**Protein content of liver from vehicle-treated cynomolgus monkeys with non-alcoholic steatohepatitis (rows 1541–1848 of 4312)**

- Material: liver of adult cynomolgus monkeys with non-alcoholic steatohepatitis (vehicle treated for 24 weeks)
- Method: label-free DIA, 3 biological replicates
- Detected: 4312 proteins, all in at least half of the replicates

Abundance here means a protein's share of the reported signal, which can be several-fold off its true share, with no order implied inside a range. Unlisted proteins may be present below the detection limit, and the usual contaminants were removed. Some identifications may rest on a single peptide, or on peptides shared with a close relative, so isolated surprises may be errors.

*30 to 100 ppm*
A0A2K5TTU1 (Tubulin alpha chain); A0A2K5TW02 (Dynactin subunit 2); A0A2K5TW53 (Aminotran_1_2 domain-containing protein); A0A2K5U0N1 (Proteasome subunit beta); A0A2K5U0U8 (Peptidyl-prolyl cis-trans isomerase D); A0A2K5U6Q4 (Ubiquitin thioesterase); A0A2K5U823 (KH domain-containing protein); A0A2K5UDY1 (SERPIN domain-containing protein); A0A2K5UGV9 (WD_REPEATS_REGION domain-containing protein); A0A2K5ULX8 (Aromatic-L-amino-acid decarboxylase).
A0A2K5UQB4 (Peflin); A0A2K5US11 (Ubiquitin-like domain-containing protein); A0A2K5V2K1 (Mitochondrial import inner membrane translocase subunit TIM50); A0A2K5VDQ5 (Thymosin beta); A0A2K5VRC5 (PH domain-containing protein); A0A2K5VXY1 (Septin-type G domain-containing protein); A0A2K5W0X2 (Peptidase A1 domain-containing protein); A0A2K5W9A7 (CS domain-containing protein); A0A2K5WJC9 (Endoplasmic reticulum-Golgi intermediate compartment protein); A0A2K5WLL5 (VOC domain-containing protein).
A0A2K5X2T5 (WD_REPEATS_REGION domain-containing protein); AADAT (Aminotran_1_2 domain-containing protein) [A0A2K5U1I3]; AARS (AA_TRNA_LIGASE_II_ALA domain-containing protein) [A0A2K5TYY1]; ABCC2 (Multidrug resistance protein MRP2) [A5GZW6]; ACSF3 (Uncharacterized protein) [A0A2K5VKY6]; AIMP1 (Aminoacyl tRNA synthetase complex interacting multifunctional protein 1) [I7GML3]; AKT1 (Uncharacterized protein) [A0A2K5UY08]; ALDH8A1 (Aldedh domain-containing protein) [A0A2K5TPT1]; ALOX15 (Uncharacterized protein) [A0A2K5VRD0]; AMBP (Uncharacterized protein) [A0A2K5WUZ3].
AMDHD1 (Amidohydro-rel domain-containing protein) [A0A2K5WT22]; ANKFY1 (Uncharacterized protein) [A0A2K5UTT3]; AP2S1 (AP complex subunit sigma) [A0A2K5UJQ9]; APIP (Methylthioribulose-1-phosphate dehydratase) [A0A2K5UVK2]; APOD (Apolipoprotein D) [Q8SPI0]; ATP2B2 (Calcium-transporting ATPase) [A0A2K5U4V9]; ATP5PF (ATP synthase peripheral stalk subunit F6, mitochondrial) [Q8SPH6]; ATP6V0C (V-type proton ATPase proteolipid subunit) [A0A2K5VKC9]; ATP6V1E1 (V-type proton ATPase subunit E 1) [Q4R761]; BAG6 (Ubiquitin-like domain-containing protein) [A0A2K5TSZ8].
BCO2 (Carotenoid-cleaving dioxygenase, mitochondrial) [Q8HXG8]; BST1 (ADP-ribosyl cyclase CD157) [E5G6H5]; C19orf12 (Uncharacterized protein) [A0A2K5W4P1]; C8orf82 (Uncharacterized protein) [A0A2K5UXR3]; C9 (MACPF domain-containing protein) [A0A2K5X2W7]; CCDC22 (Uncharacterized protein) [A0A2K5WAF8]; CCDC58 (Mitochondrial matrix import factor 23) [A0A2K5ULX6]; CDK5 (Protein kinase domain-containing protein) [A0A2K5TYL9]; CHST13 (Carbohydrate sulfotransferase) [A0A2K5U232]; CKB (Uncharacterized protein) [A0A2K5WBF5].
CLU (Clusterin) [A0A2K5VV75]; CLUH (Clustered mitochondria protein homolog) [A0A2K5VRG3]; COPS2 (Brain cDNA, clone: QnpA-16974, similar to human thyroid receptor interacting protein 15 (TRIP15)) [Q4R5D8]; COPS3 (COP9 signalosome complex subunit 3) [Q4R898]; COX5A (Cytochrome c oxidase subunit 5A, mitochondrial) [A0A2K5UN13]; CTSL (Uncharacterized protein) [A0A2K5VVA7]; CYFIP1 (Cytoplasmic FMR1-interacting protein) [A0A2K5WNA6]; CYP17A1 (Steroid 17-alpha-hydroxylase/17,20 lyase) [Q2XVA1]; CYP1D1 (Cytochrome P450 1A) [A0A2K5VMH7]; CYP2D8 (Cytochrome P450 family 2 subfamily D member 8) [A0A2K5W112].
CYP4F12 (Cytochrome P450 4F12) [A8CBS0]; DDX5 (Probable ATP-dependent RNA helicase DDX5) [Q4R6M5]; DHX15 (Uncharacterized protein) [A0A2K5WB33]; DKC1 (PUA domain-containing protein) [G7Q230]; DNM2 (Uncharacterized protein) [A0A2K5WRV6]; DPYD (Dihydropyrimidine dehydrogenase) [A0A2K5V8G2]; EEFSEC (Tr-type G domain-containing protein) [A0A2K5VYB4]; EGM_00128 (WD_REPEATS_REGION domain-containing protein) [G7NWS9]; EGM_00136 (Protein RER1) [A0A2K5V184]; EGM_00153 (B3_4 domain-containing protein) [G7NTA9].
EGM_00326 (C1q domain-containing protein) [A0A2K5WNV2]; EGM_00440 (Tyrosine--tRNA ligase) [G7NTE7]; EGM_00641 (Transcription factor BTF3) [G7NVN7]; EGM_01019 (Vesicle-trafficking protein SEC22b) [G7NX73]; EGM_01814 (Cytochrome c oxidase assembly factor 6 homolog) [A0A2K5U551]; EGM_02116 (SAM domain and HD domain-containing protein 1) [G7PGG2]; EGM_02470 (Crk-like protein) [G7PHA6]; EGM_02492 (Ig-like domain-containing protein) [G7PHC4]; EGM_02547 (Cystatin kininogen-type domain-containing protein) [G7PHG6]; EGM_02600 (RING-type domain-containing protein) [G7PF83].
EGM_02656 (small monomeric GTPase) [A0A2K5X8L9]; EGM_02950 (Cation-dependent mannose-6-phosphate receptor) [G7PJR3]; EGM_04051 (GRASP55_65 domain-containing protein) [G7PKT3]; EGM_04275 (Glutathione S-transferase LANCL1) [G7PLC1]; EGM_04553 (Hippocalcin-like protein 1) [G7PLL1]; EGM_04972 (Macrophage-capping protein) [A0A2K5W9E6]; EGM_05173 (Amidohydro-rel domain-containing protein) [G7PN37]; EGM_05209 (Translin) [A0A2K5VL45]; EGM_05446 (Delta(14)-sterol reductase) [G7PPJ4]; EGM_06003 (PCTP-like protein) [A0A2K5UHI8].
EGM_06677 (Stomatin) [G7PRI9]; EGM_06894 (Dynactin complex subunit 22 kDa subunit) [A0A2K5W8F1]; EGM_07598 (26S proteasome regulatory subunit S9) [Q4R330]; EGM_08252 (RING-type domain-containing protein) [G7PT33]; EGM_09749 (U1 small nuclear ribonucleoprotein A) [G7PXM6]; EGM_09953 (Nucleobindin-1) [G7PY52]; EGM_10544 (PCI domain-containing protein) [A0A2K5TSQ6]; EGM_10790 (Protein kinase domain-containing protein) [A0A2K5U411]; EGM_10806 (Cystatin fetuin-B-type domain-containing protein) [A0A2K5VUU4]; EGM_10905 (Translocation protein SEC62) [G7NZF8].
EGM_11629 (Serine/threonine-protein phosphatase) [A0A2K5U642]; EGM_11913 (Dihydroorotate dehydrogenase (quinone), mitochondrial) [G7Q1J4]; EGM_12068 (Malonate--CoA ligase ACSF3, mitochondrial) [G7PZZ3]; EGM_12378 (Actin-related protein 2/3 complex subunit) [A0A2K5WSY0]; EGM_13422 (Flotillin-1) [G7P4M4]; EGM_13718 (Dystonin) [G7P2W7]; EGM_14265 (O-phosphoseryl-tRNA(Sec) selenium transferase) [A0A2K5WAA0]; EGM_14346 (Ovarian carcinoma immunoreactive antigen) [A0A2K5VJ58]; EGM_14424 (Alpha-albumin) [G7P5L5]; EGM_15378 (Heat shock 70 kDa protein 4) [A0A2K5UMB6].
EGM_15391 (Protein transport protein Sec24A) [A0A2K5W3V3]; EGM_15467 (Histidine--tRNA ligase, cytoplasmic) [G7P8H5]; EGM_15864 (GTP cyclohydrolase 1 feedback regulatory protein) [G7PAX6]; EGM_15998 (Ras-related protein Rab-27A) [G7PBI6]; EGM_16983 (W2 domain-containing protein) [A0A2K5V638]; EGM_17057 (Defensin_propep domain-containing protein) [G7PCC8]; EGM_17087 (Peptide methionine sulfoxide reductase) [G7PCK5]; EGM_17380 (COP9 signalosome complex subunit 5) [G7PBZ3]; EGM_17804 (Putative 2-oxoglutarate dehydrogenase E1 component DHKTD1, mitochondrial) [G7PED3]; EGM_17833 (Phosphotriesterase-related protein) [A0A2K5WQE1].
EGM_18099 (small monomeric GTPase) [A0A2K5WYE8]; EGM_18563 (Ras-related protein Rab-9A) [G7Q287]; EGM_18694 (ATP-dependent RNA helicase DDX3X) [A0A2K5UCB3]; EGM_19112 (WD_REPEATS_REGION domain-containing protein) [G7Q3J0]; EGM_19249 (Coagulation factor IX) [G7Q1U2]; EGM_20225 (NADH dehydrogenase [ubiquinone] 1 alpha subcomplex subunit 12) [G8F431]; EGM_20240 (MACPF domain-containing protein) [A0A2K5TJ42]; EGM_20498 (NTP_transferase domain-containing protein) [A0A2K5UBH2]; EGM_20584 (Mitochondrial pyruvate carrier) [A0A2K5WT03]; EGM_20856 (RuvB-like helicase) [G8F5D5].
EGM_21089 (Peroxin-11C) [A0A2K5V4V3]; EIF3F (Eukaryotic translation initiation factor 3 subunit F) [Q4R5B8]; EIF3G (Eukaryotic translation initiation factor 3 subunit G) [A0A2K5WAN0]; EIF3L (Eukaryotic translation initiation factor 3 subunit L) [A0A2K5TSK6]; EIF4A3 (Eukaryotic initiation factor 4A-III) [A0A2K5VII3]; ELOB (Ubiquitin-like domain-containing protein) [A0A2K5UJD0]; EML2 (WD_REPEATS_REGION domain-containing protein) [A0A2K5U800]; EML4 (Uncharacterized protein) [A0A2K5VE68]; EPM2A (Uncharacterized protein) [A0A2K5W288]; EPN1 (ENTH domain-containing protein) [G7PZ02].
ERGIC1 (Uncharacterized protein) [A0A2K5WJ67]; FAHD1 (Fumarylacetoacetate hydrolase domain containing 1) [A0A2K5W4I2]; FCGRT (IgG receptor FcRn large subunit p51) [Q8SPV9]; FDXR (NADPH:adrenodoxin oxidoreductase, mitochondrial) [A0A2K5VSN2]; FHL1 (Uncharacterized protein) [A0A2K5W434]; FSCN1 (Fascin) [A0A2K5U9M8]; FTO (FTO_NTD domain-containing protein) [A0A2K5V5P5]; G7P504 (Ras-related protein Rab); G7PS32 (Alba domain-containing protein); G7PYT6 (NADH dehydrogenase [ubiquinone] 1 alpha subcomplex subunit 11).
G7Q0K3 (Uncharacterized protein); GCAT [I7GL53]; GFM2 (Ribosome-releasing factor 2, mitochondrial) [A0A2K5WX80]; GK2 (Glycerol kinase 2) [Q4R4D5]; GLOD5 (VOC domain-containing protein) [A0A2K5W1B7]; GLRX3 (Uncharacterized protein) [A0A2K5U780]; GLS2 (ANK_REP_REGION domain-containing protein) [A0A2K5VU75]; GM2A (Ganglioside GM2 activator) [Q8HXX6]; GSN (Uncharacterized protein) [A0A2K5WSV9]; H1FX (Macaca fascicularis brain cDNA clone: QmoA-10787, similar to human H1 histone family, member X (H1FX), mRNA, RefSeq: NM_006026.2) [I7GE34].
HEBP2 (Uncharacterized protein) [G7P321]; HK1 (Uncharacterized protein) [A0A2K5TME5]; HMGB1 (High mobility group protein B1) [Q4R844]; HNRNPA0 (Uncharacterized protein) [A0A2K5UQH6]; HNRNPH1 (Uncharacterized protein) [A0A2K5ULQ5]; I7GNQ6 (Macaca fascicularis brain cDNA clone: QtrA-17264, similar to human solute carrier family 25 (mitochondrial carrier); I7GPI2 (Macaca fascicularis brain cDNA clone: QtrA-16789, similar to human coatomer protein complex, subunit zeta 1 (COPZ1), mRNA, RefSeq: NM_016057.1); IDH3A (Isocitrate dehydrogenase [NAD] subunit alpha, mitochondrial) [Q28480]; IMPDH (Inosine-5'-monophosphate dehydrogenase) [G7NXU9]; IPO5 (Importin N-terminal domain-containing protein) [A0A2K5U190].
JUP (Uncharacterized protein) [A0A2K5WF07]; LDHD (FAD-binding PCMH-type domain-containing protein) [A0A2K5UML6]; LIPA (Lysosomal acid lipase/cholesteryl ester hydrolase) [Q4R4S5]; LMNB1 (Uncharacterized protein) [A0A2K5VC86]; LSS (Terpene cyclase/mutase family member) [A0A2K5TLI2]; LYPLA2 (Abhydrolase_2 domain-containing protein) [A0A2K5TMQ1]; MAN2A1 (Alpha-mannosidase) [A0A2K5VRI5]; MBL2 (Mannose-binding protein C) [Q66S50]; MCTS1 (Malignant T-cell-amplified sequence) [G7Q3L9]; ME1 (Uncharacterized protein) [A0A2K5WMQ3].
MEMO1 (Protein MEMO1) [Q4R6D9]; MOV10 (AAA_12 domain-containing protein) [A0A2K5TYR1]; MPO (Uncharacterized protein) [A0A2K5UPZ9]; MRPL12 (Uncharacterized protein) [G7PT49]; MRPL17 (Uncharacterized protein) [G7PQU8]; MRPS30 (Uncharacterized protein) [A0A2K5W4T2]; MTAP (S-methyl-5'-thioadenosine phosphorylase) [I7GJ70]; MYLK (Uncharacterized protein) [A0A2K5TQ52]; NANS (AFP-like domain-containing protein) [A0A2K5UPA4]; ND3 (NADH-ubiquinone oxidoreductase chain 3) [A0A0D3QM14].
NDUFS6 (NADH dehydrogenase [ubiquinone] iron-sulfur protein 6, mitochondrial) [Q4R5X8]; NDUFS8 (NADH dehydrogenase [ubiquinone] iron-sulfur protein 8, mitochondrial) [Q60HE3]; NEK9 (Protein kinase domain-containing protein) [A0A2K5U5Y8]; NIPSNAP2 (NIPSNAP domain-containing protein) [A0A2K5VPJ5]; NMT2 (Glycylpeptide N-tetradecanoyltransferase) [A0A2K5X4N9]; NNMT (Uncharacterized protein) [A0A2K5TJW0]; NOP56 (Nucleolar protein 56) [Q95K50]; NPC1L1 (SSD domain-containing protein) [A0A2K5VDL3]; NQO2 (Flavodoxin_2 domain-containing protein) [A0A2K5VBK1]; ORM1 (Lipocln_cytosolic_FA-bd_dom domain-containing protein) [A0A2K5WPR4].
PABPC4 (Polyadenylate-binding protein) [A0A2K5WWH5]; PDCD5 (Uncharacterized protein) [A0A2K5VM63]; PFKFB1 (6PF2K domain-containing protein) [G7Q2U3]; PHGDH (D-3-phosphoglycerate dehydrogenase) [A0A2K5V1F5]; PICALM (ENTH domain-containing protein) [A0A2K5WE69]; PKD1 (Uncharacterized protein) [A0A2K5W4T9]; PML (Uncharacterized protein) [A0A2K5TZD2]; PMPCA (Uncharacterized protein) [A0A2K5TWC6]; POLDIP2 (ApaG domain-containing protein) [A0A2K5V7H5]; PPM1A (PPM-type phosphatase domain-containing protein) [A0A2K5TTV9].
PRKAR2A (Uncharacterized protein) [A0A2K5VVP5]; PRPF19 (Uncharacterized protein) [A0A2K5W3D0]; PRPF8 (MPN domain-containing protein) [A0A2K5X038]; PRPS2 (Ribose-phosphate pyrophosphokinase 2) [Q4R4R7]; PSMC4 (26S proteasome regulatory subunit 6B) [Q4R7L3]; PTGES2 (Prostaglandin E synthase 2) [Q9N0A4]; PURA (Uncharacterized protein) [A0A2K5WU15]; Q4R5G5 (Brain cDNA, clone: QnpA-11816, similar to human eukaryotic translation initiation factor 2, subunit 2beta, 38kDa (EIF2S2)); Q4R5J3 (Ubiquitin-like protein 5); RAB5C (Uncharacterized protein) [G7PUU3].
RAP2B (Uncharacterized protein) [A0A2K5UCT0]; RBKS (Ribokinase) [G7PLX7]; RCN1 (Uncharacterized protein) [A0A2K5UMV2]; RMDN3 (Uncharacterized protein) [A0A2K5V055]; RMND1 (DUF155 domain-containing protein) [A0A2K5WH78]; RPS15 (Uncharacterized protein) [A0A2K5UXU9]; RUVBL2 (RuvB-like helicase) [G7PY57]; SDSL (PALP domain-containing protein) [A0A2K5U281]; SEC23IP (DDHD domain-containing protein) [A0A2K5W116]; SELENOF (Selenoprotein F) [A0A2K5TY63].
SERPINA6 (SERPIN domain-containing protein) [A0A2K5WXZ3]; SGPL1 (Uncharacterized protein) [A0A2K5X9C8]; SH3BGRL (Adapter SH3BGRL) [Q4R7R5]; SNRNP70 (RRM domain-containing protein) [A0A2K5WXZ8]; SNRPD1 (Small nuclear ribonucleoprotein Sm D1) [Q4R5F6]; SNRPN (Small nuclear ribonucleoprotein-associated protein N) [Q60HD3]; SNTB1 (Uncharacterized protein) [A0A2K5UVS3]; SRSF1 (Uncharacterized protein) [A0A2K5WZ58]; STAT1 (Signal transducer and activator of transcription) [A0A2K5W636]; STXBP3 (Uncharacterized protein) [A0A2K5X901].
SYNE1 (Uncharacterized protein) [A0A2K5TNS4]; TAF15 (Uncharacterized protein) [A0A2K5VXB4]; TARDBP (Uncharacterized protein) [A0A2K5WEW9]; TBC1D15 (Rab-GAP TBC domain-containing protein) [A0A2K5TKB4]; THEM4 (4HBT domain-containing protein) [A0A2K5V0H5]; TMED7 (GOLD domain-containing protein) [G7P829]; TMEM11 (Uncharacterized protein) [A0A2K5V5L9]; TMEM254 (Uncharacterized protein) [A0A2K5V810]; TNPO1 (Importin N-terminal domain-containing protein) [A0A2K5WC55]; TOMM22 (Mitochondrial import receptor subunit TOM22 homolog) [Q4R3C7].
TSPAN9 (Tetraspanin) [A0A2K5VDR9]; U2AF2 (U2 snRNP auxiliary factor large subunit) [A0A2K5X0Z7]; UGT2B4 (UDP-glucuronosyltransferase) [A0A2K5U9W8]; UMPS (OMPdecase domain-containing protein) [A0A2K5TYP5]; UROD (Uroporphyrinogen decarboxylase) [A0A2K5V2S2]; VPS29 (Vacuolar protein sorting-associated protein 29) [A0A2K5U0S8]; WASL (Uncharacterized protein) [A0A2K5VG25]; YES1 (Tyrosine-protein kinase) [A0A2K5W8K8]; ZPR1 (Uncharacterized protein) [A0A2K5UQF6].

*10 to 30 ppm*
A0A2K5TVL8 (CAP-ZIP_m domain-containing protein); A0A2K5UTV2 (Dynein axonemal heavy chain 12); A0A2K5VL79 (Haloacid dehalogenase-like hydrolase domain-containing 5); A0A2K5VUN9 (CD166 antigen); A0A2K5WA39 (Ncstrn_small domain-containing protein); A0A2K5WD03 (Mitochondrial pyruvate carrier); A0A2K5WKR3 (Defensin_propep domain-containing protein); A0A2K5WT59 (Phosphoserine phosphatase); ABCC6 (Uncharacterized protein) [A0A2K5TTD1]; ACTR2 (Actin-related protein 2) [A0A2K5VKX2]; ALG2 (Uncharacterized protein) [A0A2K5W716]; CD63 (Tetraspanin) [A0A2K5TKQ7].
COBLL1 (WH2 domain-containing protein) [A0A2K5WW85]; CPQ (Peptidase_M28 domain-containing protein) [A0A2K5W7T5]; CROT (Carnitine O-octanoyltransferase) [A0A2K5UC14]; CTBP1 (Uncharacterized protein) [A0A2K5U4G5]; CYP7B1 (Uncharacterized protein) [A0A2K5UFH6]; DAZAP1 (Uncharacterized protein) [A0A2K5UA42]; DSP (SH3 domain-containing protein) [A0A2K5UYW3]; EGM_03998 (MPN domain-containing protein) [G7PKN7]; EGM_04095 (Metaxin-2) [G7PKW8]; EGM_06455 (39S ribosomal protein L41, mitochondrial) [G7PR26]; EGM_07655 (Secernin-2) [A0A2K5U580]; EGM_08680 (Inositol-1-monophosphatase) [G7PWD0].
EGM_09915 (EH domain-containing protein 2) [G7PY06]; EGM_10339 (Autophagy-related protein 3) [G7NZS7]; EGM_11667 (3 beta-hydroxysteroid dehydrogenase type VII) [A0A2K5UGL1]; EGM_15489 (Glucosamine-6-phosphate isomerase) [A0A2K5V5J5]; EGM_18159 (ZnF_CDGSH domain-containing protein) [G7PDF6]; EGM_19008 (ARM protein lost in epithelial cancers on chromosome X 3) [G7Q3A1]; EIF3I (Eukaryotic translation initiation factor 3 subunit I) [A0A2K5VGS5]; FXN (Frataxin, mitochondrial) [Q8HXX9]; G7P650 (Protein kinase domain-containing protein); GBP1 (GB1/RHD3-type G domain-containing protein) [A0A2K5WYP0]; GCN1 (TOG domain-containing protein) [A0A2K5WDP7]; GMFB (Glia maturation factor) [A0A2K5W225].
HECTD4 (HECT domain-containing protein) [A0A2K5U0B7]; I7GJL6 (Alpha-2-macroglobulin receptor-associated protein); NAT2 (N-acetyltransferase 2) [A0A4Y1K7T4]; NCBP1 (MIF4G domain-containing protein) [A0A2K5UTE9]; NENF (Cytochrome b5 heme-binding domain-containing protein) [A0A2K5WME9]; OPA3 (Uncharacterized protein) [A0A2K5VUI2]; SEPHS1 (Uncharacterized protein) [A0A2K5TWZ1]; SERPINB9 (SERPIN domain-containing protein) [A0A2K5VZ63]; SMS (PABS domain-containing protein) [A0A2K5U1T0]; SORBS3 (Uncharacterized protein) [A0A2K5UQK6]; STAB2 (Uncharacterized protein) [A0A2K5WGP1]; TBC1D2 (Uncharacterized protein) [A0A2K5VWI2].
WASHC5 (Uncharacterized protein) [A0A2K5UU23].